**Ubqln1, Ubiquilin-1 in Rattus norvegicus**

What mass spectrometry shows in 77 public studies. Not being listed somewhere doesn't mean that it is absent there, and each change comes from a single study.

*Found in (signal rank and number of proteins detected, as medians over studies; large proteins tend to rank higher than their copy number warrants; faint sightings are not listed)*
prostate | #490 of 3900 (1 study)
trigeminal ganglion | #830 of 4800 (1 study)
NR8383 macrophages | #470 of 1300 (1 study)
C6 cells | #510 of 1300 (1 study)
astrocytes | #850 of 3700 (1 study)
spermatids | #930 of 4200 (1 study)
ovary | #710 of 2400 (1 study)
INS-1 832/13 cells | #880 of 3200 (1 study)
spleen | #800 of 2600 (1 study)
NR8383 cells | #950 of 3700 (2 studies, 570 to 1300)
spinal cord | #1200 of 5500 (4 studies, 580 to 2700)
cortical neurons | #1100 of 4700 (1 study)
spermatocytes | #1100 of 4300 (1 study)
cardiomyocytes | #1000 of 4000 (3 studies, 990 to 3100)
frontal cortex | #1200 of 4800 (1 study)
testis | #930 of 3000 (4 studies, 500 to 1400)
neurointermediate lobe of pituitary | #1500 of 7400 (2 studies, 1000 to 2000)
lung | #1200 of 5100 (3 studies, 870 to 3200)
cardiac fibroblasts | #930 of 2800 (1 study)
PC12 cells | #1000 of 2700 (2 studies, 690 to 1300)
skeletal muscle | #1100 of 3400 (1 study)
spinal dorsal horn | #810 of 1700 (1 study)
thymus | #1200 of 3800 (1 study)
medial amygdala | #1400 of 4500 (1 study)
hippocampus | #1400 of 4800 (7 studies, 1000 to 2700)
INS-1E cells | #1700 of 6300 (2 studies, 1500 to 1900)
neocortex | #1300 of 3300 (1 study)
liver | #1300 of 3300 (13 studies, middle half 980 to 1900)
RCS cells | #1300 of 3400 (1 study)
Sertoli cells | #1500 of 4400 (1 study)
brain | #1200 of 2800 (6 studies, 1100 to 1400)
bone marrow mesenchymal stromal cells | #2100 of 7300 (1 study)
kidney | #1600 of 4000 (6 studies, 940 to 1900)
submandibular gland | #1800 of 4700 (1 study)
left atrium | #2100 of 5600 (1 study)
right atrium | #2100 of 5700 (1 study)
cerebral cortex | #1900 of 3900 (1 study)
heart ventricle | #1400 of 2100 (1 study)
nucleus accumbens | #2300 of 5900 (2 studies, 1800 to 2900)
left ventricle | #2200 of 5400 (1 study)
primary hepatocytes | #1400 of 2200 (1 study)
right ventricle | #2300 of 5300 (1 study)
heart left ventricle | #1900 of 3300 (2 studies, 1800 to 2000)
atrial cardiomyocytes | #2300 of 4400 (1 study)
cultured neuronal cells | #2800 of 6300 (1 study)
cerebellar white matter | #2800 of 4900 (1 study)
INS-1 cells | #2900 of 5000 (1 study)
glomerulus | #3200 of 6200 (1 study)
heart | #2700 of 4400 (7 studies, 1400 to 3500)
kidney tubules | #3300 of 5900 (1 study)
cerebellum molecular layer | #3300 of 5100 (1 study)

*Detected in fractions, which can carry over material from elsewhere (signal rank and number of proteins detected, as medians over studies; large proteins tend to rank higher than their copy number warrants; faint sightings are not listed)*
INS-1E cells, cytoplasm | #560 of 6800 (1 study)
liver, microsomes | #1400 of 5400 (1 study)

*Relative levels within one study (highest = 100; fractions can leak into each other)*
spleen 100, testis 91, liver 88, brain 69, down to skeletal muscle 25
testis 100, kidney 58, lung 52, skeletal muscle 35
fractions of INS-1E cells: cytoplasm 100, whole 21, membranes 9, nucleus 5

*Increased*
rat PC12 cells (total cell lysate); ATG5 knockout vs wild type: 1.6× (n=3)

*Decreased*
membrane-enriched fraction of rat L6 myoblast cell line differentiated into myotubes; 7-day myotubes vs undifferentiated myoblasts: 1.4× (n=3)

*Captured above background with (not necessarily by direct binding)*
anti-FLAG pull-downs from rat INS-1E cells transfected with Flag-TSC22D1 or empty Flag vector vs anti-FLAG pull-downs from rat INS-1E cells transfected with empty Flag vector; Flag-TSC22D1 pull-down vs Flag vector control, both at 2 mM glucose: 8.5× (n=3)

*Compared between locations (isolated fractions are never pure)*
Rattus norvegicus INS-1E cells; cytoplasm vs total lysate: 3.6× higher (n=3)
Rattus norvegicus INS-1E cells; nucleus vs total lysate: 2.6× lower (n=3)
Rattus norvegicus; skeletal muscle vs liver, both fresh frozen: 1.7× lower (n=4)
Rattus norvegicus; leg muscle vs kidney: 1.5× lower (n=4)
Rattus norvegicus; testis vs kidney: 1.8× higher (n=4)